Title: Gallus gallus Cytohesin 1 (CYTH1)

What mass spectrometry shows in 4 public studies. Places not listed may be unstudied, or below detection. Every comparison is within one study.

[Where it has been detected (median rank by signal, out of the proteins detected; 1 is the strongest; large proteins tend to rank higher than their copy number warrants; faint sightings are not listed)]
  brain: no. 1300 of 6300 (1 study)
  liver: no. 2700 of 5300 (1 study)
  DT40 cells: no. 3000 of 5100 (2 studies, 2800 to 3200)